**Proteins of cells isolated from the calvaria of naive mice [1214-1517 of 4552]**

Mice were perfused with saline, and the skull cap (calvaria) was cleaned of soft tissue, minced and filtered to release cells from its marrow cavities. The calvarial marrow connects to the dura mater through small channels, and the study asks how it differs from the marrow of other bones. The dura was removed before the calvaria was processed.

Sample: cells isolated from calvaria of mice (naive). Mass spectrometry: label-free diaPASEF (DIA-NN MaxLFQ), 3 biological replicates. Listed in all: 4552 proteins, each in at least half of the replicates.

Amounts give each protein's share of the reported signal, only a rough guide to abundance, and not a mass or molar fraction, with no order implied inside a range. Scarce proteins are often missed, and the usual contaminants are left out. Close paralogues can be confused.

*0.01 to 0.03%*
  9530053A07Rik – RIKEN cDNA 9530053A07 gene
  Abcb10 – ATP-binding cassette sub-family B member 10, mitochondrial
  Abce1 – ATP-binding cassette sub-family E member 1
  Acadvl – Very long-chain specific acyl-CoA dehydrogenase, mitochondrial
  Acsl1 – Long-chain-fatty-acid--CoA ligase 1
  Acss1 – Acetyl-coenzyme A synthetase 2-like, mitochondrial
  Add1 – Alpha-adducin
  Add3 – Gamma-adducin
  Adnp – Activity-dependent neuroprotector homeobox protein
  Aldh4a1 – Delta-1-pyrroline-5-carboxylate dehydrogenase, mitochondrial
  Alox5 – Polyunsaturated fatty acid 5-lipoxygenase
  Alpl – Alkaline phosphatase, tissue-nonspecific isozyme
  Ank3 – Ankyrin-3
  Ap1g1 – AP-1 complex subunit gamma-1
  Ap1m1 – AP-1 complex subunit mu-1
  Arf6 – ADP-ribosylation factor 6
  Arhgap45 – Rho GTPase-activating protein 45
  Arrb2 – Beta-arrestin-2
  Atp6v1c2/Atp6v1c1 – V-type proton ATPase subunit C 2
  Atxn2 – Ataxin-2
  Atxn2l – Ataxin-2-like protein
  B4galt5 – Beta-1,4-galactosyltransferase 5
  Bhmt – Betaine--homocysteine S-methyltransferase 1
  Calhm6 – Calcium homeostasis modulator protein 6
  Capns1 – Calpain small subunit 1
  Cdk1 – Cyclin-dependent kinase 1
  Cdk5rap2 – CDK5 regulatory subunit-associated protein 2
  Clic4 – Chloride intracellular channel protein 4
  Clint1 – Clathrin interactor 1
  Cnbp – CCHC-type zinc finger nucleic acid binding protein
  Cnpy2 – Protein canopy homolog 2
  Col12a1 – Collagen alpha-1(XII) chain
  Cops4 – COP9 signalosome complex subunit 4
  Cpsf6 – Cleavage and polyadenylation specificity factor subunit 6
  Crispld2 – Cysteine-rich secretory protein LCCL domain-containing 2
  Ctbp1 – C-terminal-binding protein 1
  Ctsa – Lysosomal protective protein
  Cttn – Src substrate cortactin
  Cttnbp2 – Cortactin-binding protein 2
  Ddx6 – Probable ATP-dependent RNA helicase DDX6
  Dhfr – Dihydrofolate reductase
  Dhrs1 – Dehydrogenase/reductase SDR family member 1
  Dhrs4 – Dehydrogenase/reductase SDR family member 4
  Dlg5 – Disks large homolog 5
  Dnaja1 – DnaJ homolog subfamily A member 1
  Dnajc11 – DnaJ homolog subfamily C member 11
  Dock2 – Dedicator of cytokinesis protein 2
  Dock8 – Dedicator of cytokinesis protein 8
  Edc4 – Enhancer of mRNA-decapping protein 4
  Eftud2 – 116 kDa U5 small nuclear ribonucleoprotein component
  Eif4a2 – Eukaryotic initiation factor 4A-II
  Eif5 – Eukaryotic translation initiation factor 5
  Emb – Embigin
  Eml2 – Echinoderm microtubule-associated protein-like 2
  Epb42 – Protein 4.2
  Eps15l1 – Epidermal growth factor receptor substrate 15-like 1
  Esd – S-formylglutathione hydrolase
  Etf1 – Eukaryotic peptide chain release factor subunit 1
  Etfdh – Electron transfer flavoprotein-ubiquinone oxidoreductase, mitochondrial
  Evi2b – Protein EVI2B
  F5 – Coagulation factor V
  Fam107b – Protein FAM107B
  Fanci – Fanconi anemia group I protein homolog
  Farsb – Phenylalanine--tRNA ligase beta subunit
  Fasn – Fatty acid synthase
  Fkbp11 – Peptidyl-prolyl cis-trans isomerase FKBP11
  Fpr2 – Formyl peptide receptor 2
  Gars1 – Glycine--tRNA ligase
  Gclm – Glutamate--cysteine ligase regulatory subunit
  Gdi1 – Rab GDP dissociation inhibitor alpha
  Gimap4 – GTPase IMAP family member 4
  Glg1 – Golgi apparatus protein 1
  Glt28d2 – N-acetylglucosaminyldiphosphodolichol N-acetylglucosaminyltransferase
  Gmfb – Glia maturation factor beta
  Gnb1 – Guanine nucleotide-binding protein G(I)/G(S)/G(T) subunit beta-1
  Gnb2 – Guanine nucleotide-binding protein G(I)/G(S)/G(T) subunit beta-2
  Got1 – Aspartate aminotransferase, cytoplasmic
  Grk2 – Beta-adrenergic receptor kinase 1
  Gspt2/Gspt1 – Eukaryotic peptide chain release factor GTP-binding subunit ERF3B
  Gtf3c1 – General transcription factor 3C polypeptide 1
  Gusb – Beta-glucuronidase
  Hsph1 – Heat shock protein 105 kDa
  Iars2 – Isoleucine--tRNA ligase, mitochondrial
  Ide – Insulin-degrading enzyme
  Ifi47 – GTP-binding protein
  Igfbp2 – Insulin-like growth factor-binding protein 2
  Ilk – Scaffold protein ILK
  Inca1 – Protein INCA1
  Inpp5d – Phosphatidylinositol 3,4,5-trisphosphate 5-phosphatase 1
  Inpp5f – Phosphatidylinositide phosphatase SAC2
  Ints7 – Integrator complex subunit 7
  Ivd – Isovaleryl-CoA dehydrogenase, mitochondrial
  Lama2 – Laminin subunit alpha-2
  Lap3 – Cytosol aminopeptidase
  Lig1 – DNA ligase 1
  Limd2 – LIM domain-containing protein 2
  Lnpep – Leucyl-cystinyl aminopeptidase
  Lsm3 – U6 snRNA-associated Sm-like protein LSm3
  Map1lc3a/Map1lc3b – Microtubule-associated protein 1 light chain 3 alpha
  Mat2a – S-adenosylmethionine synthase isoform type-2
  Mcts1 – Malignant T-cell-amplified sequence 1
  Me2 – NAD-dependent malic enzyme, mitochondrial
  Mesd – LRP chaperone MESD
  Mob1a – MOB kinase activator 1A
  Mpp1 – 55 kDa erythrocyte membrane protein
  Mtarc2 – Mitochondrial amidoxime reducing component 2
  Naga – Alpha-N-acetylgalactosaminidase
  Ncln – BOS complex subunit NCLN
  Ndufa2 – NADH dehydrogenase [ubiquinone] 1 alpha subcomplex subunit 2
  Ndufb6 – NADH dehydrogenase [ubiquinone] 1 beta subcomplex subunit 6
  Ndufs7 – NADH dehydrogenase [ubiquinone] iron-sulfur protein 7, mitochondrial
  Npc2 – NPC intracellular cholesterol transporter 2
  Nras/Kras/Hras – GTPase NRas
  Nudt21 – Cleavage and polyadenylation specificity factor subunit 5
  Nup155 – Nuclear pore complex protein Nup155
  Ogn – Mimecan
  Oxsr1 – Serine/threonine-protein kinase OSR1
  Pabpc4 – Polyadenylate-binding protein
  Pask – PAS domain-containing serine/threonine-protein kinase
  Pds5a – Sister chromatid cohesion protein PDS5 homolog A
  Pfas – Phosphoribosylformylglycinamidine synthase
  Pik3ap1 – Phosphoinositide 3-kinase adapter protein 1
  Pitrm1 – Presequence protease, mitochondrial
  Ppil1 – Peptidyl-prolyl cis-trans isomerase-like 1
  Ppp1cc – Serine/threonine-protein phosphatase PP1-gamma catalytic subunit
  Prps1 – Ribose-phosphate pyrophosphokinase 1
  Prps2 – Ribose-phosphate pyrophosphokinase 2
  Psat1 – Phosphoserine aminotransferase
  Pstpip1 – Proline-serine-threonine phosphatase-interacting protein 1
  Q6PIU9 – Uncharacterized protein FLJ45252 homolog
  Qdpr – Dihydropteridine reductase
  Rab18 – Ras-related protein Rab-18
  Rab1a – Ras-related protein Rab-1A
  Rab2a – Ras-related protein Rab-2A
  Rab32 – Ras-related protein Rab-32
  Rab5b – Ras-related protein Rab-5B
  Rars1 – Arginine--tRNA ligase, cytoplasmic
  Rpl36 – Large ribosomal subunit protein eL36
  Rtn1 – Reticulon-1
  S100a10 – Protein S100-A10
  Safb2 – Scaffold attachment factor B2
  Sec22b – Vesicle-trafficking protein SEC22b
  Sec31a – Protein transport protein Sec31A
  Selenop – Selenoprotein P
  Sf3a3 – Splicing factor 3A subunit 3
  Sh3glb1 – Endophilin-B1
  Sh3kbp1 – SH3 domain-containing kinase-binding protein 1
  Siglec1 – Sialoadhesin
  Sin3a – Paired amphipathic helix protein Sin3a
  Sirpa – Tyrosine-protein phosphatase non-receptor type substrate 1
  Skp1 – S-phase kinase-associated protein 1
  Slc14a1 – Urea transporter 1
  Slc16a3 – Monocarboxylate transporter 4
  Slc25a20 – Mitochondrial carnitine/acylcarnitine carrier protein
  Slc25a24 – Mitochondrial adenyl nucleotide antiporter SLC25A24
  Smap2 – Stromal membrane-associated protein 2
  Snrnp40 – U5 small nuclear ribonucleoprotein 40 kDa protein
  Snx5 – Sorting nexin-5
  Spcs1 – Signal peptidase complex subunit 1
  Spcs2 – Signal peptidase complex subunit 2
  Stim1 – Stromal interaction molecule 1
  Sub1 – Activated RNA polymerase II transcriptional coactivator p15
  Szt2 – KICSTOR complex protein SZT2
  Taf6l – TAF6-like RNA polymerase II p300/CBP-associated factor-associated factor 65 kDa subunit 6L
  Tcerg1 – Transcription elongation regulator 1
  Tfg – TFG protein
  Thbs4 – Thrombospondin-4
  Tmem161b – Transmembrane protein 161B
  Tsn – Translin
  Tubb4a – Tubulin beta-4A chain
  Tubb4b/Tubb5/Tubb2a/… – Tubulin beta-4B chain
  Tubb6 – Tubulin beta-6 chain
  Txndc12 – Thioredoxin domain-containing protein 12
  Txnrd1 – Thioredoxin reductase 1, cytoplasmic
  Uggt2 – UDP-glucose glycoprotein glucosyltransferase 2
  Usp15 – Ubiquitin carboxyl-terminal hydrolase 15
  Vps29 – Vacuolar protein sorting-associated protein 29
  Xpnpep1 – Xaa-Pro aminopeptidase 1

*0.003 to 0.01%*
  Adam10 – Disintegrin and metalloproteinase domain-containing protein 10
  Aldh18a1 – Delta-1-pyrroline-5-carboxylate synthase
  Amy1 – Alpha-amylase 1
  Ap2a1 – AP-2 complex subunit alpha-1
  Apip – Methylthioribulose-1-phosphate dehydratase
  Apmap – Adipocyte plasma membrane-associated protein
  Arcn1 – Coatomer subunit delta
  Arhgap17 – Rho GTPase-activating protein 17
  Arhgap4 – Rho GTPase-activating protein 4
  Arhgef2 – Rho guanine nucleotide exchange factor 2
  Atad1 – Outer mitochondrial transmembrane helix translocase
  Atp5mk – ATP synthase F(0) complex subunit k, mitochondrial
  Bag6 – Large proline-rich protein BAG6
  Bak1 – Bcl-2 homologous antagonist/killer
  Bax – Apoptosis regulator BAX
  Baz1b – Tyrosine-protein kinase BAZ1B
  Ca3 – Carbonic anhydrase 3
  Cab39 – Calcium-binding protein 39
  Cacna2d1 – Voltage-dependent calcium channel subunit alpha-2/delta-1
  Cand1 – Cullin-associated NEDD8-dissociated protein 1
  Capn2 – Calpain-2 catalytic subunit
  Cd74 – H-2 class II histocompatibility antigen gamma chain
  Cdh6 – Cadherin-6
  Cfap410 – Cilia- and flagella-associated protein 410
  Chdh – Choline dehydrogenase, mitochondrial
  Copb1 – Coatomer subunit beta
  Copz1 – Coatomer subunit zeta-1
  Csde1 – Cold shock domain-containing protein E1
  Csnk2a1 – Casein kinase II subunit alpha
  Cstb – Cystatin-B
  Ctss – Cathepsin S
  Ddx3x – ATP-dependent RNA helicase DDX3X
  Dhrs7 – Dehydrogenase/reductase SDR family member 7
  Eloc – Elongin-C
  Emd – Emerin
  Eps15 – Epidermal growth factor receptor substrate 15
  Ero1a – ERO1-like protein alpha
  FAM120A – Constitutive coactivator of PPAR-gamma-like protein 1
  Fbl – rRNA 2'-O-methyltransferase fibrillarin
  Gmps – GMP synthase [glutamine-hydrolyzing]
  Gna13 – Guanine nucleotide-binding protein subunit alpha-13
  Gnas – Guanine nucleotide-binding protein G(s) subunit alpha isoforms XLas
  Gtpbp4 – GTP-binding protein 4
  H2ac21 – Histone H2A type 2-B
  Hdac1 – Histone deacetylase 1
  Hdlbp – Vigilin
  Hip1r – Huntingtin-interacting protein 1-related protein
  Hmox2 – Heme oxygenase 2
  Hnrnpdl – Heterogeneous nuclear ribonucleoprotein D-like
  Hnrnpul1 – Heterogeneous nuclear ribonucleoprotein U-like protein 1
  Ilf3 – Interleukin enhancer-binding factor 3
  Isoc1 – Isochorismatase domain-containing protein 1
  Isyna1 – Inositol-3-phosphate synthase 1
  Kifc1 – Kinesin-like protein KIFC1
  Lonp1 – Lon protease homolog, mitochondrial
  Lrp1b – Low-density lipoprotein receptor-related protein 1B
  Lsm7 – U6 snRNA-associated Sm-like protein LSm7
  Lsm8 – U6 snRNA-associated Sm-like protein LSm8
  Lypla1 – Acyl-protein thioesterase 1
  Lyrm4 – LYR motif-containing protein 4
  Map2 – Microtubule-associated protein 2
  Mapre2 – Microtubule-associated protein RP/EB family member 2
  Mocs3 – Adenylyltransferase and sulfurtransferase MOCS3
  Mogs – Mannosyl-oligosaccharide glucosidase
  Mpst – 3-mercaptopyruvate sulfurtransferase
  Mtatp8 – ATP synthase F(0) complex subunit 8
  Mtch2 – Mitochondrial carrier homolog 2
  Nampt – Nicotinamide phosphoribosyltransferase
  Nap1l4 – Nucleosome assembly protein 1-like 4
  Ndufb10 – NADH dehydrogenase [ubiquinone] 1 beta subcomplex subunit 10
  Ndufs4 – NADH dehydrogenase [ubiquinone] iron-sulfur protein 4, mitochondrial
  Ndufv2 – NADH dehydrogenase [ubiquinone] flavoprotein 2, mitochondrial
  Nol7 – U3 small nucleolar RNA-associated protein NOL7
  Nop56 – Nucleolar protein 56
  Nploc4 – Nuclear protein localization protein 4 homolog
  Nt5c2 – Cytosolic purine 5'-nucleotidase
  Nudcd3 – NudC domain-containing protein 3
  Odf2l – Protein BCAP
  Osbpl1a – Oxysterol-binding protein-related protein 1
  Parvb – Beta-parvin
  Pcnp – PEST proteolytic signal-containing nuclear protein
  Pdcd4 – Programmed cell death protein 4
  Pepd – Xaa-Pro dipeptidase
  Pfdn6 – Prefoldin subunit 6
  Pitpna – Phosphatidylinositol transfer protein alpha isoform
  Pkhd1 – Fibrocystin
  Pklr – Pyruvate kinase PKLR
  Pnpo – Pyridoxine-5'-phosphate oxidase
  Prc1 – Protein regulator of cytokinesis 1
  Psmd9 – 26S proteasome non-ATPase regulatory subunit 9
  Rab44 – Ras-related protein Rab-44
  Rap1b – Ras-related protein Rap-1b
  Rpl13a – Large ribosomal subunit protein uL13
  Rpl32 – Large ribosomal subunit protein eL32
  Rpl36a – Large ribosomal subunit protein eL42
  Rtcb – RNA-splicing ligase RtcB homolog
  S100a13 – Protein S100-A13
  Sec11c – Signal peptidase complex catalytic subunit SEC11C
  Sh3bp1 – SH3 domain-binding protein 1
  Skic8 – Superkiller complex protein 8
  Slc25a12 – Electrogenic aspartate/glutamate antiporter SLC25A12, mitochondrial
  Smarce1 – SWI/SNF-related matrix-associated actin-dependent regulator of chromatin subfamily E member 1
  Snrpd1 – Small nuclear ribonucleoprotein Sm D1
  Snrpf – Small nuclear ribonucleoprotein F
  Sord – Sorbitol dehydrogenase
  Spcs3 – Signal peptidase complex subunit 3
  Srsf5 – Serine/arginine-rich splicing factor 5
  Steap3 – Metalloreductase STEAP3
  Tcn2 – Transcobalamin-2
  Timm13 – Mitochondrial import inner membrane translocase subunit Tim13
  Tln2 – Talin-2
  Tom1 – Target of Myb1 membrane trafficking protein
  Trim23 – E3 ubiquitin-protein ligase TRIM23
  Ube2m – NEDD8-conjugating enzyme Ubc12
  Ubr4 – E3 ubiquitin-protein ligase UBR4
  Ugdh – UDP-glucose 6-dehydrogenase
  Umps – Uridine 5'-monophosphate synthase
  Uros – Uroporphyrinogen-III synthase
  Vav1 – Proto-oncogene vav
  Vps4b – Vacuolar protein sorting-associated protein 4B
  Vsir – V-type immunoglobulin domain-containing suppressor of T-cell activation
  Vta1 – Vacuolar protein sorting-associated protein VTA1 homolog
  Was – Actin nucleation-promoting factor WAS
  Xdh – Xanthine dehydrogenase/oxidase
  Xpo7 – Exportin-7
  Zranb1 – Ubiquitin thioesterase Zranb1